Homo sapiens RDH10 Retinol dehydrogenase 10 (entries 1 to 175 of 350)

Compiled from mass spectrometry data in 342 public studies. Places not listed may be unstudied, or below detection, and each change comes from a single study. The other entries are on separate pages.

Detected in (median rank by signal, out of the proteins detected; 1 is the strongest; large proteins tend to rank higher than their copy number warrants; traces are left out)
  gastric tumor tissue; rank 300 of 1500 (1 study)
  pancreatic cancer cells; rank 530 of 4000 (1 study)
  H226 cells; rank 480 of 3100 (1 study)
  OV231 cells; rank 850 of 7200 (1 study)
  BJ fibroblasts; rank 600 of 2500 (1 study)
  SU.86.86 cells; rank 1200 of 7900 (1 study)
  A549-hACE2 cells; rank 1200 of 6700 (1 study)
  Caki-2 cells; rank 840 of 3300 (1 study)
  OV81.2 cells; rank 1300 of 7200 (1 study)
  NUGC-4 cells; rank 760 of 2300 (1 study)
  cancer-associated fibroblasts; rank 1300 of 6700 (2 studies, 1100 to 1500)
  retinal pigment epithelium; rank 1300 of 7100 (1 study)
  ovarian clear cell carcinoma cells; rank 1300 of 6100 (1 study)
  A549-hACE2 cells (Homo sapiens with Severe acute respiratory syndrome coronavirus 2); rank 1400 of 6700 (1 study)
  CD4+ T cells; rank 1500 of 7700 (1 study)
  cardiac organoids; rank 1500 of 6600 (1 study)
  patient-derived tumoroids; rank 1500 of 6600 (1 study)
  dermal fibroblasts; rank 1400 of 5700 (5 studies, 880 to 5400)
  HCCLM3 cells; rank 1400 of 5800 (1 study)
  skeletal muscle myotubes; rank 1100 of 3400 (2 studies, 1100 to 1200)
  OE19 cells; rank 1100 of 3200 (1 study)
  hepatic stellate cells; rank 1600 of 6400 (1 study)
  patient-derived glioblastoma cells; rank 1300 of 4100 (1 study)
  BT-20 cells; rank 1600 of 6000 (2 studies, 1600 to 1700)
  cholangiocytes; rank 1900 of 7500 (1 study)
  adipocytes; rank 1200 of 3000 (1 study)
  HFF cells infected with parasites (Toxoplasma gondii with Homo sapiens); rank 1400 of 4000 (1 study)
  RMG-1 cells; rank 1200 of 2500 (1 study)
  UMRC-2 cells; rank 1100 of 2400 (1 study)
  intestinal organoid monolayers (Homo sapiens with microbial community); rank 1900 of 6300 (1 study)
  bronchial epithelial cells; rank 1500 of 3700 (1 study)
  PEO1 cells; rank 1900 of 6300 (1 study)
  MDA-MB-468 cells; rank 2000 of 6700 (3 studies, 1700 to 2300)
  pancreatic duct-like organoids; rank 1500 of 3900 (1 study)
  ARPE-19 cells; rank 2100 of 6600 (2 studies, 1600 to 2500)
  A549 cells (Homo sapiens with Influenza A virus); rank 2400 of 8800 (2 studies, 2200 to 2700)
  HCC1937 cells; rank 1600 of 4100 (1 study)
  CFPAC-1 cells; rank 1300 of 2300 (1 study)
  stem cell-derived cardiomyocyte aggregates; rank 1700 of 4000 (1 study)
  HEK293T cells (Homo sapiens with Severe acute respiratory syndrome coronavirus 2); rank 2000 of 5200 (1 study)
  gingival fibroblasts (Homo sapiens with Human alphaherpesvirus 1); rank 2000 of 5200 (1 study)
  retina; rank 1800 of 4100 (2 studies, 1000 to 2500)
  MRC-5 cells; rank 2100 of 5900 (1 study)
  nasal epithelium ALI culture; rank 1800 of 4300 (1 study)
  Capan-2 cells; rank 2000 of 4900 (1 study)
  subcutaneous adipose tissue; rank 1800 of 3900 (1 study)
  skin fibroblasts; rank 2200 of 5700 (3 studies, 1300 to 3900)
  hepatocytes; rank 1800 of 4100 (7 studies, 1500 to 2700)
  HT-29 cells; rank 2500 of 7500 (5 studies, 1400 to 5000)
  CD8+ T cells; rank 1600 of 2900 (1 study)
  cytotrophoblast progenitor cells; rank 1600 of 2900 (1 study)
  nasal epithelium ALI culture (Homo sapiens with Severe acute respiratory syndrome coronavirus 2); rank 1900 of 4300 (1 study)
  KYSE-270 cells; rank 2700 of 8300 (1 study)
  HPAF-II cells; rank 1800 of 3800 (2 studies, 1600 to 2100)
  A2780 cells; rank 2500 of 7300 (3 studies, 720 to 3400)
  MKN45 cells; rank 1500 of 2400 (1 study)
  A549-ACE2 cells (Homo sapiens with Severe acute respiratory syndrome-related coronavirus); rank 2300 of 5700 (1 study)
  NUGC cells; rank 1400 of 2200 (1 study)
  craniopharyngioma; rank 1800 of 3600 (1 study)
  CD4+ CAR-T cells; rank 2200 of 5100 (1 study)
  pancreas; rank 2500 of 6300 (2 studies, 1400 to 3500)
  MDA-MB-415 cells; rank 2000 of 4000 (1 study)
  A549-ACE2 cells; rank 2400 of 5700 (1 study)
  A549-ACE2 cells (Homo sapiens with Severe acute respiratory syndrome coronavirus 2); rank 2400 of 5700 (1 study)
  A549 cells; rank 2600 of 6900 (18 studies, middle half 2000 to 3900)
  primary hepatocytes; rank 2300 of 5400 (2 studies, 2200 to 2500)
  liver; rank 2200 of 4900 (15 studies, middle half 1800 to 2400)
  low-grade serous ovarian cancer cells; rank 1900 of 3400 (1 study)
  PSN1 cells; rank 3000 of 8900 (1 study)
  NCI-H2030 cells; rank 2400 of 5600 (2 studies, 1600 to 3200)
  T cells; rank 2300 of 4800 (2 studies)
  fibroblasts; rank 2300 of 4700 (2 studies, 1500 to 3100)
  KM12 cells; rank 2800 of 6700 (1 study)
  lung adenocarcinoma cells; rank 2900 of 7100 (2 studies, 2300 to 3400)
  A-498 cells; rank 2500 of 5300 (2 studies, 820 to 4200)
  iPSC-derived macrophages; rank 3300 of 9100 (1 study)
  keratinocytes; rank 2200 of 4300 (1 study)
  bone marrow mesenchymal stromal cells; rank 2400 of 4800 (2 studies, 890 to 3900)
  MRC-5 cells (Homo sapiens with Simian adenovirus Y25 with Severe acute respiratory syndrome coronavirus 2); rank 2700 of 5900 (1 study)
  breast tumor; rank 2300 of 4400 (2 studies, 1900 to 2800)
  cultured adipocytes; rank 2800 of 6000 (1 study)
  jejunal enterocytes; rank 2800 of 6200 (1 study)
  kidney cortex; rank 2000 of 3100 (1 study)
  synovial fibroblasts; rank 2800 of 6000 (1 study)
  ALL-SIL cells; rank 2100 of 3300 (1 study)
  mesenchymal stem cells; rank 2000 of 3000 (2 studies, 1800 to 2200)
  organotypic epidermis; rank 3000 of 6700 (1 study)
  prostate cancer organoids; rank 3100 of 7100 (1 study)
  K562 cells; rank 3100 of 6900 (17 studies, middle half 2300 to 3400)
  A549 cells (Homo sapiens with Simian adenovirus Y25 with Severe acute respiratory syndrome coronavirus 2); rank 2900 of 6400 (1 study)
  placental villi; rank 2100 of 3200 (1 study)
  skin organoid epidermis; rank 3100 of 7100 (1 study)
  MEG-01 cells; rank 3200 of 7300 (2 studies, 2400 to 3900)
  TT cells; rank 3400 of 8100 (1 study)
  microglia; rank 3200 of 7200 (1 study)
  kidney; rank 2600 of 4500 (1 study)
  liver spheroids; rank 3000 of 5900 (1 study)
  ovarian tumor; rank 3100 of 6400 (1 study)
  ovarian carcinoma; rank 2600 of 4400 (1 study)
  iPSC-derived cardiomyocytes; rank 3100 of 6200 (3 studies, 2800 to 6500)
  THP-1 macrophages; rank 2900 of 5500 (3 studies, 2500 to 3400)
  LS174T cells; rank 3100 of 6000 (1 study)
  JSQ-3 cells; rank 2300 of 3300 (1 study)
  iPSC-derived retinal pigment epithelium; rank 3400 of 7600 (1 study)
  WaGa cells (Homo sapiens with Merkel cell polyomavirus); rank 2600 of 4200 (1 study)
  kidney tubulointerstitium; rank 3300 of 6800 (1 study)
  esophagus; rank 3100 of 5900 (2 studies, 2100 to 4100)
  iPSC-derived midbrain progenitor cells; rank 3300 of 6700 (1 study)
  jejunal mucosa; rank 3300 of 6400 (1 study)
  U251 cells; rank 3100 of 5400 (3 studies, 1800 to 4700)
  astrocytes; rank 2900 of 4800 (2 studies, 2100 to 3700)
  glioblastoma cells; rank 3600 of 7200 (3 studies, 2300 to 6900)
  thoracic aorta; rank 3500 of 6800 (1 study)
  PC-3 cells; rank 3600 of 7200 (6 studies, 1100 to 4800)
  lung; rank 4000 of 8800 (3 studies, 1800 to 6300)
  iPSC-derived astrocytes; rank 3300 of 6000 (2 studies, 2900 to 3800)
  KURAMOCHI cells; rank 3100 of 5100 (1 study)
  A549 cells (Homo sapiens with Severe acute respiratory syndrome coronavirus 2); rank 3200 of 5500 (2 studies, 1900 to 4500)
  kidney organoids; rank 2800 of 4200 (1 study)
  AsPC-1 cells; rank 2700 of 4000 (3 studies, 1600 to 3700)
  D283 Med cells; rank 4300 of 9600 (1 study)
  SW620 cells; rank 3600 of 6800 (3 studies, 1900 to 4700)
  placenta barrier model; rank 3700 of 7000 (1 study)
  liver metastasis; rank 3700 of 7000 (1 study)
  bile duct; rank 3000 of 4600 (1 study)
  diffuse intrinsic pontine glioma cells; rank 2900 of 4100 (1 study)
  SUM159PT cells; rank 3300 of 5500 (1 study)
  Caco-2 cells; rank 3600 of 6300 (2 studies, 2500 to 4600)
  Huh7 cells; rank 3900 of 7600 (7 studies, 3000 to 4400)
  jejunal enteroids; rank 3700 of 6700 (1 study)
  HepG2 cells; rank 4000 of 7800 (12 studies, middle half 3900 to 4200)
  IGROV1 cells; rank 3300 of 5200 (1 study)
  HAP1 cells; rank 4000 of 7800 (4 studies, 3100 to 5100)
  cancer cell lines; rank 3800 of 6900 (2 studies, 3500 to 4100)
  LS1034 cells; rank 4100 of 7900 (1 study)
  LS180 cells; rank 4800 of 11000 (1 study)
  HEK293T cells; rank 4000 of 7600 (10 studies, middle half 3300 to 4700)
  HFF-1 cells; rank 3900 of 7200 (2 studies, 2700 to 5100)
  IMR-90 cells; rank 4000 of 7500 (1 study)
  head and neck squamous cell carcinoma tumor; rank 4400 of 9200 (1 study)
  enteroids; rank 3700 of 6300 (1 study)
  JHOC-5 cells; rank 3900 of 6900 (2 studies, 3400 to 4300)
  bronchial epithelial cells (Homo sapiens with Severe acute respiratory syndrome-related coronavirus); rank 3400 of 5400 (1 study)
  T-REx-293 cells; rank 4400 of 8900 (1 study)
  22Rv1 cells; rank 3500 of 5500 (2 studies, 3100 to 3900)
  HT-1080 cells; rank 4300 of 8200 (1 study)
  Huh7 cells (Homo sapiens with SARS coronavirus); rank 3800 of 6500 (1 study)
  CaOV3 cells; rank 3400 of 5000 (1 study)
  HEK293 cells; rank 4100 of 7100 (17 studies, middle half 3400 to 5100)
  Huh7 cells (Homo sapiens with Severe acute respiratory syndrome coronavirus 2); rank 4200 of 7600 (1 study)
  A375 cells; rank 4500 of 8500 (2 studies, 3900 to 5100)
  N/TERT-1 keratinocytes; rank 4000 of 6900 (1 study)
  mesangial cells; rank 4000 of 6800 (1 study)
  OVSAHO cells; rank 3400 of 5000 (1 study)
  intestinal epithelial cell monolayers; rank 3600 of 5500 (1 study)
  H460 cells; rank 3900 of 6500 (1 study)
  metastatic pancreatic ductal adenocarcinoma tumor; rank 4100 of 7000 (1 study)
  LP-1 cells; rank 4500 of 8100 (1 study)
  colorectal tumor; rank 4500 of 8000 (2 studies, 3700 to 5200)
  LNCaP cells; rank 4700 of 8800 (1 study)
  GP2d cells; rank 4100 of 6700 (1 study)
  HCT116 cells; rank 4200 of 7200 (7 studies, 1700 to 5800)
  RKO cells; rank 4200 of 7000 (1 study)
  bronchial epithelial cells (Homo sapiens with Severe acute respiratory syndrome coronavirus 2); rank 3700 of 5400 (1 study)
  HPAC cells; rank 4000 of 6100 (1 study)
  EBC-1 cells; rank 4300 of 7100 (1 study)
  A549 cells (Homo sapiens with Human adenovirus C serotype 5); rank 3900 of 5600 (1 study)
  THP-1 cells; rank 4000 of 6000 (1 study)
  exocrine pancreas; rank 4300 of 6700 (1 study)
  1321N1 cells; rank 5400 of 11000 (1 study)
  cerebral organoids; rank 4600 of 7800 (1 study)
  H441 cells; rank 4600 of 7700 (2 studies, 4200 to 5000)
  DKFZ-BT40 cells; rank 3900 of 5600 (1 study)
  Hep3B2.1-7 cells; rank 4300 of 6600 (1 study)
  HaCaT cells; rank 4900 of 8400 (3 studies, 850 to 5100)